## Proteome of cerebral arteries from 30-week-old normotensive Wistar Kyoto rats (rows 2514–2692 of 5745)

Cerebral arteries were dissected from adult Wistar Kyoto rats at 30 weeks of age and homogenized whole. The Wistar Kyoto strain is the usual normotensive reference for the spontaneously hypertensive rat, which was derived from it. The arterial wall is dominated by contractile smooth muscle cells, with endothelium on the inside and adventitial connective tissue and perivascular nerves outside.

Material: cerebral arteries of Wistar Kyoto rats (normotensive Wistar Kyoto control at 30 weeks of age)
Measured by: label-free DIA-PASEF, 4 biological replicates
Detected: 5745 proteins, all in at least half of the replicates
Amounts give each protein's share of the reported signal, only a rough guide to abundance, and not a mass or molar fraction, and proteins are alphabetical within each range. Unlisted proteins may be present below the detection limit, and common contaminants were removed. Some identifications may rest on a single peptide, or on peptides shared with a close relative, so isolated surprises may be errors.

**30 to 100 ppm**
{"symbol": "Aamp", "accession": "Aamp", "protein": ""}
{"symbol": "Abca2", "accession": "Q9ESR9", "protein": "ATP-binding cassette sub-family A member 2"}
{"symbol": "Acin1", "accession": "Acin1", "protein": ""}
{"symbol": "Acp6", "accession": "Acp6", "protein": ""}
{"symbol": "Acsl6", "accession": "P33124", "protein": "Long-chain-fatty-acid--CoA ligase 6"}
{"symbol": "Adarb1", "accession": "P51400", "protein": "Double-stranded RNA-specific editase 1"}
{"symbol": "Adcy5", "accession": "Q04400", "protein": "Adenylate cyclase type 5"}
{"symbol": "Adnp", "accession": "Q9JKL8", "protein": "Activity-dependent neuroprotector homeobox protein"}
{"symbol": "Akap6", "accession": "Q9WVC7", "protein": "A-kinase anchor protein 6"}
{"symbol": "Akap7", "accession": "Q6JP77", "protein": "A-kinase anchor protein 7 isoforms delta and gamma"}
{"symbol": "Aldh5a1", "accession": "P51650", "protein": "Succinate-semialdehyde dehydrogenase, mitochondrial"}
{"symbol": "Alg10b", "accession": "O88788", "protein": "Dol-P-Glc:Glc(2)Man(9)GlcNAc(2)-PP-Dol alpha-1,2-glucosyltransferase"}
{"symbol": "Ampd3", "accession": "O09178", "protein": "AMP deaminase 3"}
{"symbol": "Amph", "accession": "O08838", "protein": "Amphiphysin"}
{"symbol": "Anp32e", "accession": "Q5XIE0", "protein": "Acidic leucine-rich nuclear phosphoprotein 32 family member E"}
{"symbol": "Ap3m1", "accession": "P53676", "protein": "AP-3 complex subunit mu-1"}
{"symbol": "Apod", "accession": "P23593", "protein": "Apolipoprotein D"}
{"symbol": "Arsl", "accession": "Arsl", "protein": ""}
{"symbol": "As3mt", "accession": "Q8VHT6", "protein": "Arsenite methyltransferase"}
{"symbol": "B9d1", "accession": "P0C5J2", "protein": "B9 domain-containing protein 1"}
{"symbol": "Babam2", "accession": "Q6P7Q1", "protein": "BRISC and BRCA1-A complex member 2"}
{"symbol": "Bicd2", "accession": "Bicd2", "protein": ""}
{"symbol": "Brcc3", "accession": "B2RYM5", "protein": "Lys-63-specific deubiquitinase BRCC36"}
{"symbol": "Bub3", "accession": "Bub3", "protein": ""}
{"symbol": "C1qc", "accession": "P31722", "protein": "Complement C1q subcomponent subunit C"}
{"symbol": "Ccz1", "accession": "Ccz1", "protein": ""}
{"symbol": "Cdc42bpa", "accession": "O54874", "protein": "Serine/threonine-protein kinase MRCK alpha"}
{"symbol": "Cdh1", "accession": "Q9R0T4", "protein": "Cadherin-1"}
{"symbol": "Chordc1", "accession": "D4A4T9", "protein": "Cysteine and histidine-rich domain-containing protein 1"}
{"symbol": "Cmpk2", "accession": "Cmpk2", "protein": ""}
{"symbol": "Col4a1", "accession": "Col4a1", "protein": ""}
{"symbol": "Coq3", "accession": "Q63159", "protein": "Ubiquinone biosynthesis O-methyltransferase, mitochondrial"}
{"symbol": "Csnk2a2", "accession": "Csnk2a2", "protein": ""}
{"symbol": "Csnk2b", "accession": "P67874", "protein": "Casein kinase II subunit beta"}
{"symbol": "Ctcf", "accession": "Q9R1D1", "protein": "Transcriptional repressor CTCF"}
{"symbol": "Ctps1", "accession": "Ctps1", "protein": ""}
{"symbol": "Cul2", "accession": "Cul2", "protein": ""}
{"symbol": "Cul4a", "accession": "Cul4a", "protein": ""}
{"symbol": "Cul4b", "accession": "Cul4b", "protein": ""}
{"symbol": "Cx3cl1", "accession": "O55145", "protein": "Fractalkine"}
{"symbol": "Cybb", "accession": "Cybb", "protein": ""}
{"symbol": "Cybc1", "accession": "Q6AYA6", "protein": "Cytochrome b-245 chaperone 1"}
{"symbol": "Cyrib", "accession": "Cyrib", "protein": ""}
{"symbol": "Dcun1d1", "accession": "Dcun1d1", "protein": ""}
{"symbol": "Ddhd2", "accession": "Ddhd2", "protein": ""}
{"symbol": "Ddr2", "accession": "Ddr2", "protein": ""}
{"symbol": "Ddx46", "accession": "Q62780", "protein": "Probable ATP-dependent RNA helicase DDX46"}
{"symbol": "Dennd2b", "accession": "Dennd2b", "protein": ""}
{"symbol": "Dnajc13", "accession": "Dnajc13", "protein": ""}
{"symbol": "Dpysl4", "accession": "Q62951", "protein": "Dihydropyrimidinase-related protein 4"}
{"symbol": "Dtymk", "accession": "Dtymk", "protein": ""}
{"symbol": "Eif1ax", "accession": "Eif1ax", "protein": ""}
{"symbol": "Eif4ebp1", "accession": "Q62622", "protein": "Eukaryotic translation initiation factor 4E-binding protein 1"}
{"symbol": "ENSRNOG00000065303", "accession": "ENSRNOG00000065303", "protein": ""}
{"symbol": "Eny2", "accession": "Eny2", "protein": ""}
{"symbol": "Ergic2", "accession": "Ergic2", "protein": ""}
{"symbol": "Fgd4", "accession": "O88387", "protein": "FYVE, RhoGEF and PH domain-containing protein 4"}
{"symbol": "Folh1", "accession": "P70627", "protein": "Glutamate carboxypeptidase 2"}
{"symbol": "Fubp3", "accession": "Fubp3", "protein": ""}
{"symbol": "Fyco1", "accession": "Fyco1", "protein": ""}
{"symbol": "Gaa", "accession": "Q6P7A9", "protein": "Lysosomal alpha-glucosidase"}
{"symbol": "Gak", "accession": "P97874", "protein": "Cyclin-G-associated kinase"}
{"symbol": "Galm", "accession": "Q66HG4", "protein": "Galactose mutarotase"}
{"symbol": "Gas6", "accession": "Q63772", "protein": "Growth arrest-specific protein 6"}
{"symbol": "Gatm", "accession": "P50442", "protein": "Glycine amidinotransferase, mitochondrial"}
{"symbol": "Gba", "accession": "Gba", "protein": ""}
{"symbol": "Gbf1", "accession": "Gbf1", "protein": ""}
{"symbol": "Glrx2", "accession": "Q6AXW1", "protein": "Glutaredoxin-2, mitochondrial"}
{"symbol": "Gramd2b", "accession": "Q5FVG8", "protein": "GRAM domain-containing protein 2B"}
{"symbol": "Gsdmd", "accession": "Gsdmd", "protein": ""}
{"symbol": "Hoga1", "accession": "Hoga1", "protein": ""}
{"symbol": "Ifit3", "accession": "Ifit3", "protein": ""}
{"symbol": "Itgb4", "accession": "Q64632", "protein": "Integrin beta-4"}
{"symbol": "Itpr2", "accession": "P29995", "protein": "Inositol 1,4,5-trisphosphate-gated calcium channel ITPR2"}
{"symbol": "Kif1c", "accession": "O35787", "protein": "Kinesin-like protein KIF1C"}
{"symbol": "Lamc3", "accession": "Lamc3", "protein": ""}
{"symbol": "Ldlr", "accession": "P35952", "protein": "Low-density lipoprotein receptor"}
{"symbol": "Letmd1", "accession": "Letmd1", "protein": ""}
{"symbol": "Lhpp", "accession": "Q5I0D5", "protein": "Phospholysine phosphohistidine inorganic pyrophosphate phosphatase"}
{"symbol": "LOC100360601", "accession": "LOC100360601", "protein": ""}
{"symbol": "Lrrc25", "accession": "Lrrc25", "protein": ""}
{"symbol": "Lsr", "accession": "Q9WU74", "protein": "Lipolysis-stimulated lipoprotein receptor"}
{"symbol": "Mad1l1", "accession": "Mad1l1", "protein": ""}
{"symbol": "Madd", "accession": "O08873", "protein": "MAP kinase-activating death domain protein"}
{"symbol": "Map1s", "accession": "P0C5W1", "protein": "Microtubule-associated protein 1S"}
{"symbol": "Mcat", "accession": "Mcat", "protein": ""}
{"symbol": "Mcrip1", "accession": "B0BN72", "protein": "Mapk-regulated corepressor-interacting protein 1"}
{"symbol": "Micu1", "accession": "Q6P6Q9", "protein": "Calcium uptake protein 1, mitochondrial"}
{"symbol": "Mrps34", "accession": "Mrps34", "protein": ""}
{"symbol": "Msi2", "accession": "Msi2", "protein": ""}
{"symbol": "Mtmr6", "accession": "A0A0G2JXT6", "protein": "Phosphatidylinositol-3,5-bisphosphate 3-phosphatase MTMR6"}
{"symbol": "Mtnd4", "accession": "Mtnd4", "protein": ""}
{"symbol": "Mx2", "accession": "P18589", "protein": "Interferon-induced GTP-binding protein Mx2"}
{"symbol": "Mxra8", "accession": "Q5XI43", "protein": "Matrix remodeling-associated protein 8"}
{"symbol": "Myg1", "accession": "Q641W2", "protein": "MYG1 exonuclease"}
{"symbol": "Myo1d", "accession": "Q63357", "protein": "Unconventional myosin-Id"}
{"symbol": "Ncdn", "accession": "O35095", "protein": "Neurochondrin"}
{"symbol": "Nck1", "accession": "Nck1", "protein": ""}
{"symbol": "Nfasc", "accession": "P97685", "protein": "Neurofascin"}
{"symbol": "Ngfr", "accession": "P07174", "protein": "Tumor necrosis factor receptor superfamily member 16"}
{"symbol": "Nisch", "accession": "Q4G017", "protein": "Nischarin"}
{"symbol": "Nubp1", "accession": "Q5I0L4", "protein": "Cytosolic Fe-S cluster assembly factor NUBP1"}
{"symbol": "Nudt21", "accession": "Q4KM65", "protein": "Cleavage and polyadenylation specificity factor subunit 5"}
{"symbol": "Nudt3", "accession": "Q566C7", "protein": "Diphosphoinositol polyphosphate phosphohydrolase 1"}
{"symbol": "Nudt4", "accession": "Q99MY2", "protein": "Diphosphoinositol polyphosphate phosphohydrolase 2"}
{"symbol": "Nup155", "accession": "P37199", "protein": "Nuclear pore complex protein Nup155"}
{"symbol": "Nup214", "accession": "Nup214", "protein": ""}
{"symbol": "Ogt", "accession": "P56558", "protein": "UDP-N-acetylglucosamine--peptide N-acetylglucosaminyltransferase 110 kDa subunit"}
{"symbol": "Pak4", "accession": "Pak4", "protein": ""}
{"symbol": "Pid1", "accession": "Pid1", "protein": ""}
{"symbol": "Pitpnm1", "accession": "Q5U2N3", "protein": "Membrane-associated phosphatidylinositol transfer protein 1"}
{"symbol": "Plcb1", "accession": "P10687", "protein": "1-phosphatidylinositol 4,5-bisphosphate phosphodiesterase beta-1"}
{"symbol": "Postn", "accession": "Postn", "protein": ""}
{"symbol": "Ppp2r2a", "accession": "P36876", "protein": "Serine/threonine-protein phosphatase 2A 55 kDa regulatory subunit B alpha isoform"}
{"symbol": "Ppp6c", "accession": "Q64620", "protein": "Serine/threonine-protein phosphatase 6 catalytic subunit"}
{"symbol": "Prpf4", "accession": "Prpf4", "protein": ""}
{"symbol": "Prune1", "accession": "Q6AYG3", "protein": "Exopolyphosphatase PRUNE1"}
{"symbol": "Prxl2b", "accession": "D3ZVR7", "protein": "Prostamide/prostaglandin F synthase"}
{"symbol": "Ptbp2", "accession": "Q66H20", "protein": "Polypyrimidine tract-binding protein 2"}
{"symbol": "Rab31", "accession": "Q6GQP4", "protein": "Ras-related protein Rab-31"}
{"symbol": "Rabep2", "accession": "Q62835", "protein": "Rab GTPase-binding effector protein 2"}
{"symbol": "Rad50", "accession": "Q9JIL8", "protein": "DNA repair protein RAD50"}
{"symbol": "Rae1", "accession": "Q3SWS8", "protein": "mRNA export factor"}
{"symbol": "Ralgapb", "accession": "P86410", "protein": "Ral GTPase-activating protein subunit beta"}
{"symbol": "Ranbp3", "accession": "Ranbp3", "protein": ""}
{"symbol": "Rasl12", "accession": "Rasl12", "protein": ""}
{"symbol": "Rbm12", "accession": "Rbm12", "protein": ""}
{"symbol": "Rbm42", "accession": "Q6AXT7", "protein": "RNA-binding protein 42"}
{"symbol": "Rcc2", "accession": "Rcc2", "protein": ""}
{"symbol": "Recql5", "accession": "D4ACP5", "protein": "ATP-dependent DNA helicase Q5"}
{"symbol": "Romo1", "accession": "Romo1", "protein": ""}
{"symbol": "Rprd1b", "accession": "Rprd1b", "protein": ""}
{"symbol": "Rps15a-ps3", "accession": "Rps15a-ps3", "protein": ""}
{"symbol": "RT1-Da", "accession": "RT1-Da", "protein": ""}
{"symbol": "Rtp4", "accession": "Rtp4", "protein": ""}
{"symbol": "Sar1b", "accession": "Q5HZY2", "protein": "Small COPII coat GTPase SAR1B"}
{"symbol": "Sart1", "accession": "Q5XIW8", "protein": "U4/U6.U5 tri-snRNP-associated protein 1"}
{"symbol": "Sbspon", "accession": "Sbspon", "protein": ""}
{"symbol": "Scrn3", "accession": "Scrn3", "protein": ""}
{"symbol": "Sdr39u1", "accession": "Sdr39u1", "protein": ""}
{"symbol": "Selenof", "accession": "Q923V8", "protein": "Selenoprotein F"}
{"symbol": "Selenon", "accession": "Selenon", "protein": ""}
{"symbol": "Serpina1", "accession": "P17475", "protein": "Alpha-1-antiproteinase"}
{"symbol": "Sesn3", "accession": "Sesn3", "protein": ""}
{"symbol": "Slc25a25", "accession": "Q8K3P6", "protein": "Mitochondrial adenyl nucleotide antiporter SLC25A25"}
{"symbol": "Slc2a3", "accession": "Q07647", "protein": "Solute carrier family 2, facilitated glucose transporter member 3"}
{"symbol": "Slco1a4", "accession": "O35913", "protein": "Solute carrier organic anion transporter family member 1A4"}
{"symbol": "Snx27", "accession": "Q8K4V4", "protein": "Sorting nexin-27"}
{"symbol": "Spag9", "accession": "Spag9", "protein": ""}
{"symbol": "Sra1", "accession": "Q6QGW5", "protein": "Steroid receptor RNA activator 1"}
{"symbol": "Ssh3", "accession": "Q5XIS1", "protein": "Protein phosphatase Slingshot homolog 3"}
{"symbol": "Stat6", "accession": "Stat6", "protein": ""}
{"symbol": "Stom", "accession": "Stom", "protein": ""}
{"symbol": "Stx2", "accession": "P50279", "protein": "Syntaxin-2"}
{"symbol": "Stx7", "accession": "O70257", "protein": "Syntaxin-7"}
{"symbol": "Sugt1", "accession": "B0BN85", "protein": "Protein SGT1 homolog"}
{"symbol": "Supt5h", "accession": "Supt5h", "protein": ""}
{"symbol": "Supv3l1", "accession": "Q5EBA1", "protein": "ATP-dependent RNA helicase SUPV3L1, mitochondrial"}
{"symbol": "Tamm41", "accession": "D3ZKT0", "protein": "Phosphatidate cytidylyltransferase, mitochondrial"}
{"symbol": "Tanc1", "accession": "Q6F6B3", "protein": "Protein TANC1"}
{"symbol": "Timm8a", "accession": "Q9WVA1", "protein": "Mitochondrial import inner membrane translocase subunit Tim8 A"}
{"symbol": "Tmem65", "accession": "Tmem65", "protein": ""}
{"symbol": "Tmlhe", "accession": "Q91ZW6", "protein": "Trimethyllysine dioxygenase, mitochondrial"}
{"symbol": "Tnks1bp1", "accession": "Tnks1bp1", "protein": ""}
{"symbol": "Tomm20", "accession": "Q62760", "protein": "Mitochondrial import receptor subunit TOM20 homolog"}
{"symbol": "Tomm40", "accession": "Q75Q40", "protein": "Mitochondrial import receptor subunit TOM40 homolog"}
{"symbol": "Triap1", "accession": "Triap1", "protein": ""}
{"symbol": "Ttc1", "accession": "Ttc1", "protein": ""}
{"symbol": "Ube2e3", "accession": "Ube2e3", "protein": ""}
{"symbol": "Usp39", "accession": "Usp39", "protein": ""}
{"symbol": "Vcpip1", "accession": "Q8CF97", "protein": "Deubiquitinating protein VCPIP1"}
{"symbol": "Vip", "accession": "P01283", "protein": "VIP peptides"}
{"symbol": "Vps11", "accession": "Vps11", "protein": ""}
{"symbol": "Vsnl1", "accession": "P62762", "protein": "Visinin-like protein 1"}
{"symbol": "Vta1", "accession": "Vta1", "protein": ""}
{"symbol": "Wfs1", "accession": "Wfs1", "protein": ""}
{"symbol": "Xirp1", "accession": "Xirp1", "protein": ""}
{"symbol": "Zfp385a", "accession": "Zfp385a", "protein": "Zinc finger protein 385A"}
{"symbol": "Zw10", "accession": "Q4V8C2", "protein": "Centromere/kinetochore protein zw10 homolog"}